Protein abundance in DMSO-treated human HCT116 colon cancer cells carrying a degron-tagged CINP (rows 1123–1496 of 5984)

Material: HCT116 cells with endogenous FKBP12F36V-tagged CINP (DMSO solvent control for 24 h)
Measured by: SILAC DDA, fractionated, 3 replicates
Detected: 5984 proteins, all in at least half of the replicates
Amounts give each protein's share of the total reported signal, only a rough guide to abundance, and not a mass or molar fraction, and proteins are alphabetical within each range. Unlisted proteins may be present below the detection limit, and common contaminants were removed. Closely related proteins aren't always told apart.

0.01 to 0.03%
AARSD1 – Alanyl-tRNA editing protein Aarsd1
AATF – Protein AATF
ABCD3 – ATP-binding cassette sub-family D member 3
ABCF3 – ATP-binding cassette sub-family F member 3
ACAD9 – Complex I assembly factor ACAD9, mitochondrial
ACADSB – Short/branched chain specific acyl-CoA dehydrogenase, mitochondrial
ACTR1A – Alpha-centractin
ACTR2 – Actin-related protein 2
ADK – Adenosine kinase
ADSL – Adenylosuccinate lyase
AIP – AH receptor-interacting protein
ALDH3A2 – Aldehyde dehydrogenase family 3 member A2
ANXA4 – Annexin A4
AP1G1 – AP-1 complex subunit gamma-1
AP2M1 – AP-2 complex subunit mu
AP3B1 – AP-3 complex subunit beta-1
APOBEC3F – DNA dC->dU-editing enzyme APOBEC-3F
ARFGAP2 – ADP-ribosylation factor GTPase-activating protein 2
ARHGAP35 – Rho GTPase-activating protein 35
ARIH1 – E3 ubiquitin-protein ligase ARIH1
ARL3 – ADP-ribosylation factor-like protein 3
ARL8B – ADP-ribosylation factor-like protein 8B
ARMT1 – Damage-control phosphatase ARMT1
ASAH1 – Acid ceramidase
ASCC3 – Activating signal cointegrator 1 complex subunit 3
ATAD3B – ATPase family AAA domain-containing protein 3B
ATL3 – Atlastin-3
ATP5PF – ATP synthase peripheral stalk subunit F6, mitochondrial
ATP6V1B2 – V-type proton ATPase subunit B, brain isoform
ATP6V1C1 – V-type proton ATPase subunit C 1
ATP6V1E1 – V-type proton ATPase subunit E 1
ATXN2 – Ataxin-2
BAG6 – Large proline-rich protein BAG6
BAX – Apoptosis regulator BAX
BMS1 – Ribosome biogenesis protein BMS1 homolog
BOLA2 – BolA-like protein 2
BPNT1 – 3'(2'),5'-bisphosphate nucleotidase 1
BRD2 – Bromodomain-containing protein 2
BRIX1 – Ribosome biogenesis protein BRX1 homolog
BUD31 – Protein BUD31 homolog
CALB2 – Calretinin
CALD1 – Caldesmon
CAPNS1 – Calpain small subunit 1
CCDC51 – Mitochondrial potassium channel
CD109 – CD109 antigen
CD2AP – CD2-associated protein
CD9 – CD9 antigen
CDC123 – Translation initiation factor eIF2 assembly protein
CDC42BPB – Serine/threonine-protein kinase MRCK beta
CDC73 – Parafibromin
CDCP1 – CUB domain-containing protein 1
CDH1 – Cadherin-1
CDK12 – Cyclin-dependent kinase 12
CDK5RAP1 – Mitochondrial tRNA methylthiotransferase CDK5RAP1
CDV3 – Protein CDV3 homolog
CHMP4B – Charged multivesicular body protein 4b
CIAO1 – Probable cytosolic iron-sulfur protein assembly protein CIAO1
CIAPIN1 – Anamorsin
CLMN – Calmin
CLPX – ATP-dependent clpX-like chaperone, mitochondrial
CNN2 – Calponin-2
CNPY2 – Protein canopy homolog 2
COA7 – Cytochrome c oxidase assembly factor 7
COIL – Coilin
CORO1B – Coronin-1B
COX5A – Cytochrome c oxidase subunit 5A, mitochondrial
CPSF7 – Cleavage and polyadenylation specificity factor subunit 7
CPT1A – Carnitine O-palmitoyltransferase 1, liver isoform
CSNK2A2 – Casein kinase II subunit alpha'
CTPS1 – CTP synthase 1
CUL2 – Cullin-2
CUL4B – Cullin-4B
CYB5B – Cytochrome b5 type B
CYFIP1 – Cytoplasmic FMR1-interacting protein 1
CYRIB – CYFIP-related Rac1 interactor B
DCAF1 – DDB1- and CUL4-associated factor 1
DCXR – L-xylulose reductase
DDI2 – Protein DDI1 homolog 2
DDX11L8/DDX11 – Putative ATP-dependent DNA helicase DDX11-like protein 8
DDX39A – ATP-dependent RNA helicase DDX39A
DDX54 – ATP-dependent RNA helicase DDX54
DDX56 – Probable ATP-dependent RNA helicase DDX56
DLG1 – Disks large homolog 1
DNAJA3 – DnaJ homolog subfamily A member 3, mitochondrial
DNAJB11 – DnaJ homolog subfamily B member 11
DNTTIP2 – Deoxynucleotidyltransferase terminal-interacting protein 2
DOCK7 – Dedicator of cytokinesis protein 7
DRG1 – Developmentally-regulated GTP-binding protein 1
DSTN – Destrin
EEF1E1 – Eukaryotic translation elongation factor 1 epsilon-1
EIF2AK2 – Interferon-induced, double-stranded RNA-activated protein kinase
EIF3K – Eukaryotic translation initiation factor 3 subunit K
EIF4A2 – Eukaryotic initiation factor 4A-II
EMG1 – Ribosomal RNA small subunit methyltransferase NEP1
EML4 – Echinoderm microtubule-associated protein-like 4
ENAH – Protein enabled homolog
EPHA2 – Ephrin type-A receptor 2
ERH – Enhancer of rudimentary homolog
ERLIN2 – Erlin-2
ESF1 – ESF1 homolog
ESRP1 – Epithelial splicing regulatory protein 1
ESYT2 – Extended synaptotagmin-2
ETHE1 – Persulfide dioxygenase ETHE1, mitochondrial
EXOSC4 – Exosome complex component RRP41
F11R – Junctional adhesion molecule A
FAM162A – Protein FAM162A
FAM3C – Protein FAM3C
FAM50A – Protein FAM50A
FAM98B – Protein FAM98B
FDPS – Farnesyl pyrophosphate synthase
FECH – Ferrochelatase, mitochondrial
FKBP3 – Peptidyl-prolyl cis-trans isomerase FKBP3
FTO – Alpha-ketoglutarate-dependent dioxygenase FTO
G3BP2 – Ras GTPase-activating protein-binding protein 2
GAA – Lysosomal alpha-glucosidase
GBE1 – 1,4-alpha-glucan-branching enzyme
GBF1 – Golgi-specific brefeldin A-resistance guanine nucleotide exchange factor 1
GDA – Guanine deaminase
GDI1 – Rab GDP dissociation inhibitor alpha
GFM1 – Elongation factor G, mitochondrial
GID8 – Glucose-induced degradation protein 8 homolog
GIPC1 – PDZ domain-containing protein GIPC1
GIT1 – ARF GTPase-activating protein GIT1
GLRX3 – Glutaredoxin-3
GNL3L – Guanine nucleotide-binding protein-like 3-like protein
GOLGA2 – Golgin subfamily A member 2
GRB2 – Growth factor receptor-bound protein 2
GRWD1 – Glutamate-rich WD repeat-containing protein 1
GSTK1 – Glutathione S-transferase kappa 1
H1-10 – Histone H1.10
HADH – Hydroxyacyl-coenzyme A dehydrogenase, mitochondrial
HDAC1 – Histone deacetylase 1
HDHD5 – Haloacid dehalogenase-like hydrolase domain-containing 5
HINT2 – Adenosine 5'-monophosphoramidase HINT2
HLA-A – HLA class I histocompatibility antigen, A alpha chain
HMBS – Porphobilinogen deaminase
HMGCS1 – Hydroxymethylglutaryl-CoA synthase, cytoplasmic
HMOX2 – Heme oxygenase 2
HNRNPDL – Heterogeneous nuclear ribonucleoprotein D-like
HNRNPH2 – Heterogeneous nuclear ribonucleoprotein H2
HPCAL1/HPCA – Hippocalcin-like protein 1
HSPA13 – Heat shock 70 kDa protein 13
IDH2 – Isocitrate dehydrogenase [NADP], mitochondrial
IK – Protein Red
ILKAP – Integrin-linked kinase-associated serine/threonine phosphatase 2C
IMPA1 – Inositol monophosphatase 1
INTS1 – Integrator complex subunit 1
IRF2BPL – Probable E3 ubiquitin-protein ligase IRF2BPL
ITGA2 – Integrin alpha-2
JMJD6 – Bifunctional arginine demethylase and lysyl-hydroxylase JMJD6
JPT1 – Jupiter microtubule associated homolog 1
KDM1A – Lysine-specific histone demethylase 1A
KDM3B – Lysine-specific demethylase 3B
KIF13A – Kinesin-like protein KIF13A
KLC2 – Kinesin light chain 2
KLC3 – Kinesin light chain 3
KPNA3 – Importin subunit alpha-4
LARP1B – La-related protein 1B
LARP4 – La-related protein 4
LARP4B – La-related protein 4B
LGALS3BP – Galectin-3-binding protein
LLGL2 – LLGL scribble cell polarity complex component 2
LMAN1 – Protein ERGIC-53
LSM2 – U6 snRNA-associated Sm-like protein LSm2
LSM4 – U6 snRNA-associated Sm-like protein LSm4
LSR – Lipolysis-stimulated lipoprotein receptor
LUC7L2 – Putative RNA-binding protein Luc7-like 2
LUZP1 – Leucine zipper protein 1
MACROH2A2 – Core histone macro-H2A.2
MAP2K1 – Dual specificity mitogen-activated protein kinase kinase 1
MAT2B – Methionine adenosyltransferase 2 subunit beta
MAVS – Mitochondrial antiviral-signaling protein
MDC1 – Mediator of DNA damage checkpoint protein 1
MDN1 – Midasin
MIA3 – Transport and Golgi organization protein 1 homolog
MMS19 – MMS19 nucleotide excision repair protein homolog
MPHOSPH10 – U3 small nucleolar ribonucleoprotein protein MPP10
MRPL11 – Large ribosomal subunit protein uL11m
MRPL44 – Large ribosomal subunit protein mL44
MRPS2 – Small ribosomal subunit protein uS2m
MRPS23 – Small ribosomal subunit protein mS23
MRPS34 – Small ribosomal subunit protein mS34
MRPS35 – Small ribosomal subunit protein mS35
MRPS7 – Small ribosomal subunit protein uS7m
MRPS9 – Small ribosomal subunit protein uS9m
MRRF – Ribosome-recycling factor, mitochondrial
MRTO4 – mRNA turnover protein 4 homolog
MTCH2 – Mitochondrial carrier homolog 2
MYCBP – c-Myc-binding protein
NAA50 – N-alpha-acetyltransferase 50
NANS – N-acetylneuraminate-9-phosphate synthase
NCBP1 – Nuclear cap-binding protein subunit 1
NDUFV1 – NADH dehydrogenase [ubiquinone] flavoprotein 1, mitochondrial
NDUFV2 – NADH dehydrogenase [ubiquinone] flavoprotein 2, mitochondrial
NIBAN2 – Protein Niban 2
NIPSNAP1 – Protein NipSnap homolog 1
NLN – Neurolysin, mitochondrial
NLRP2 – NACHT, LRR and PYD domains-containing protein 2
NMD3 – 60S ribosomal export protein NMD3
NOC2L – Nucleolar complex protein 2 homolog
NOP14 – Nucleolar protein 14
NOSIP – Nitric oxide synthase-interacting protein
NPM3 – Nucleoplasmin-3
NUCB1 – Nucleobindin-1
NUCB2 – Nucleobindin-2
NUP153 – Nuclear pore complex protein Nup153
NUP210 – Nuclear pore membrane glycoprotein 210
NUP62 – Nuclear pore glycoprotein p62
NUP88 – Nuclear pore complex protein Nup88
OGA – Protein O-GlcNAcase
OSBPL3 – Oxysterol-binding protein-related protein 3
P4HA1 – Prolyl 4-hydroxylase subunit alpha-1
PABPN1 – Polyadenylate-binding protein 2
PALLD – Palladin
PAPOLA – Poly(A) polymerase alpha
PBK – Lymphokine-activated killer T-cell-originated protein kinase
PBRM1 – Protein polybromo-1
PCK2 – Phosphoenolpyruvate carboxykinase [GTP], mitochondrial
PDAP1 – 28 kDa heat- and acid-stable phosphoprotein
PDE12 – 2',5'-phosphodiesterase 12
PDLIM1 – PDZ and LIM domain protein 1
PDLIM7 – PDZ and LIM domain protein 7
PELP1 – Proline-, glutamic acid- and leucine-rich protein 1
PFDN6 – Prefoldin subunit 6
PGAM5 – Serine/threonine-protein phosphatase PGAM5, mitochondrial
PGLS – 6-phosphogluconolactonase
PGM3 – Phosphoacetylglucosamine mutase
PLD3 – 5'-3' exonuclease PLD3
PLS1 – Plastin-1
PLXNB2 – Plexin-B2
PNPT1 – Polyribonucleotide nucleotidyltransferase 1, mitochondrial
POLR1C – DNA-directed RNA polymerases I and III subunit RPAC1
POLR1G – DNA-directed RNA polymerase I subunit RPA34
POLR2A – DNA-directed RNA polymerase II subunit RPB1
POMP – Proteasome maturation protein
POP1 – Ribonucleases P/MRP protein subunit POP1
PPA2 – Inorganic pyrophosphatase 2, mitochondrial
PPAT – Amidophosphoribosyltransferase
PPP1CB – Serine/threonine-protein phosphatase PP1-beta catalytic subunit
PPP1R12A – Protein phosphatase 1 regulatory subunit 12A
PPP1R2/PPP1R2B – Protein phosphatase inhibitor 2
PPP2R2A – Serine/threonine-protein phosphatase 2A 55 kDa regulatory subunit B alpha isoform
PPP4R1 – Serine/threonine-protein phosphatase 4 regulatory subunit 1
PPP5C – Serine/threonine-protein phosphatase 5
PRPF31 – U4/U6 small nuclear ribonucleoprotein Prp31
PRPS2 – Ribose-phosphate pyrophosphokinase 2
PRRC2A – Protein PRRC2A
PSMB4 – Proteasome subunit beta type-4
PSMB7 – Proteasome subunit beta type-7
PSMD12 – 26S proteasome non-ATPase regulatory subunit 12
PSMD14 – 26S proteasome non-ATPase regulatory subunit 14
PSME2 – Proteasome activator complex subunit 2
PSME3 – Proteasome activator complex subunit 3
PTER – N-acetyltaurine hydrolase
PTGES3 – Prostaglandin E synthase 3
PTK7 – Inactive tyrosine-protein kinase 7
PTMS – Parathymosin
PTPN1 – Tyrosine-protein phosphatase non-receptor type 1
PTPN11 – Tyrosine-protein phosphatase non-receptor type 11
PUM1 – Pumilio homolog 1
PUS1 – Pseudouridylate synthase 1 homolog
RAB11FIP1 – Rab11 family-interacting protein 1
RAB14 – Ras-related protein Rab-14
RANBP1 – Ran-specific GTPase-activating protein
RAP1A – Ras-related protein Rap-1A
RBBP7 – Histone-binding protein RBBP7
RBM10 – RNA-binding protein 10
RBM17 – Splicing factor 45
RBM8A – RNA-binding protein 8A
RCN1 – Reticulocalbin-1
RDX – Radixin
REEP5 – Receptor expression-enhancing protein 5
REEP6 – Receptor expression-enhancing protein 6
RFC1 – Replication factor C subunit 1
RFC3 – Replication factor C subunit 3
RFC5 – Replication factor C subunit 5
RIOK1 – Serine/threonine-protein kinase RIO1
RMDN1 – Regulator of microtubule dynamics protein 1
RNF20 – E3 ubiquitin-protein ligase BRE1A
RNF40 – E3 ubiquitin-protein ligase BRE1B
RNMT – mRNA cap guanine-N(7) methyltransferase
RO60 – RNA-binding protein RO60
RPF2 – Ribosome production factor 2 homolog
RPL29 – Large ribosomal subunit protein eL29
RPL30 – Large ribosomal subunit protein eL30
RPL35A – Large ribosomal subunit protein eL33
RPRD1A – Regulation of nuclear pre-mRNA domain-containing protein 1A
RPRD1B – Regulation of nuclear pre-mRNA domain-containing protein 1B
RPS24 – Small ribosomal subunit protein eS24
RPS27L – Ribosomal protein eS27-like
RRAS – Ras-related protein R-Ras
RRM2 – Ribonucleoside-diphosphate reductase subunit M2
RRP9 – U3 small nucleolar RNA-interacting protein 2
RTN4 – Reticulon-4
SAMHD1 – Deoxynucleoside triphosphate triphosphohydrolase SAMHD1
SAMM50 – Sorting and assembly machinery component 50 homolog
SAP18 – Histone deacetylase complex subunit SAP18
SARS2 – Serine--tRNA ligase, mitochondrial
SART3 – Spliceosome associated factor 3, U4/U6 recycling protein
SCAF8 – SR-related and CTD-associated factor 8
SCRN1 – Secernin-1
SDHB – Succinate dehydrogenase [ubiquinone] iron-sulfur subunit, mitochondrial
SERPINB1 – Leukocyte elastase inhibitor
SF3B6 – Splicing factor 3B subunit 6
SFXN1 – Sideroflexin-1
SGPL1 – Sphingosine-1-phosphate lyase 1
SGTA – Small glutamine-rich tetratricopeptide repeat-containing protein alpha
SH3BGRL – Adapter SH3BGRL
SH3BP1 – SH3 domain-binding protein 1
SH3GL1 – Endophilin-A2
SHPK – Sedoheptulokinase
SHTN1 – Shootin-1
SLC25A1 – Tricarboxylate transport protein, mitochondrial
SMC2 – Structural maintenance of chromosomes protein 2
SMIM12 – Small integral membrane protein 12
SMU1 – WD40 repeat-containing protein SMU1
SNRPB/SNRPN – Small nuclear ribonucleoprotein-associated proteins B and B'
SNRPC – U1 small nuclear ribonucleoprotein C
SNX3 – Sorting nexin-3
SNX5 – Sorting nexin-5
SNX6 – Sorting nexin-6
SRM – Spermidine synthase
SRSF11 – Serine/arginine-rich splicing factor 11
SSBP1 – Single-stranded DNA-binding protein, mitochondrial
STAT1 – Signal transducer and activator of transcription 1-alpha/beta
STK24 – Serine/threonine-protein kinase 24
STUB1 – E3 ubiquitin-protein ligase CHIP
STX12 – Syntaxin-12
STX8 – Syntaxin-8
SUCLG1 – Succinate--CoA ligase [ADP/GDP-forming] subunit alpha, mitochondrial
SUPT5H – Transcription elongation factor SPT5
SYMPK – Symplekin
TACSTD2 – Tumor-associated calcium signal transducer 2
TBCD – Tubulin-specific chaperone D
TBL2 – Transducin beta-like protein 2
TBRG4 – FAST kinase domain-containing protein 4
TFB2M – Dimethyladenosine transferase 2, mitochondrial
TFG – Protein TFG
THUMPD1 – THUMP domain-containing protein 1
TIMM50 – Mitochondrial import inner membrane translocase subunit TIM50
TIMM8A – Mitochondrial import inner membrane translocase subunit Tim8 A
TMEM205 – Transmembrane protein 205
TMOD3 – Tropomodulin-3
TMX1 – Thioredoxin-related transmembrane protein 1
TNPO1 – Transportin-1
TOMM34 – Mitochondrial import receptor subunit TOM34
TOP2A – DNA topoisomerase 2-alpha
TRUB1 – Pseudouridylate synthase TRUB1
TSG101 – Tumor susceptibility gene 101 protein
TSNAX – Translin-associated protein X
TST – Thiosulfate sulfurtransferase
TUBB8 – Tubulin beta-8 chain
TXNDC17 – Thioredoxin domain-containing protein 17
UACA – Uveal autoantigen with coiled-coil domains and ankyrin repeats
UBA2 – SUMO-activating enzyme subunit 2
UBE2M – NEDD8-conjugating enzyme Ubc12
UBE2V2 – Ubiquitin-conjugating enzyme E2 variant 2
UBQLN1 – Ubiquilin-1
UBQLN4 – Ubiquilin-4
UBTF – Nucleolar transcription factor 1
UQCRB – Cytochrome b-c1 complex subunit 7
UQCRC2 – Cytochrome b-c1 complex subunit 2, mitochondrial
USP11 – Ubiquitin carboxyl-terminal hydrolase 11
UTP18 – U3 small nucleolar RNA-associated protein 18 homolog
VAPB – Vesicle-associated membrane protein-associated protein B/C
VRK1 – Serine/threonine-protein kinase VRK1
WDR26 – WD repeat-containing protein 26
WDR43 – WD repeat-containing protein 43
WDR46 – WD repeat-containing protein 46
XPO5 – Exportin-5
YLPM1 – YLP motif-containing protein 1
YWHAB – 14-3-3 protein beta/alpha
YWHAH – 14-3-3 protein eta
ZNF207 – BUB3-interacting and GLEBS motif-containing protein ZNF207